# Acinetobacter baumannii NADH-quinone oxidoreductase subunit H (nuoH)

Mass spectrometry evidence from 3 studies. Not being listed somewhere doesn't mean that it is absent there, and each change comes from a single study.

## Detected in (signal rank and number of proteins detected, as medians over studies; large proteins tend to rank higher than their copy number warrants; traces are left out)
* cultured cells — no. 760 of 2300 (1 study)

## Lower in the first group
* xanthocillin X-resistant mutants vs wild type [Acinetobacter baumannii ATCC 19606 cells]: 1.6× (n=4)
* surA skp degP triple knockout vs wild type [whole-cell lysates of Acinetobacter baumannii AB5075 grown in LB]: 1.7× (n=3)
* surA skp degP triple knockout vs wild type [membrane fractions of Acinetobacter baumannii AB5075 grown in LB]: quantified only in wild type (n=3)

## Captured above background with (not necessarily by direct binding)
* 1x MIC photoaffinity probe with UV vs DMSO control without probe [Acinetobacter baumannii ATCC 17978 cultures, streptavidin pull-downs after photoaffinity labelling]: 11× (n=4)
* 1x MIC photoaffinity probe with UV vs the same probe without UV [Acinetobacter baumannii ATCC 17978 cultures, streptavidin pull-downs after photoaffinity labelling]: 8.6× (n=4)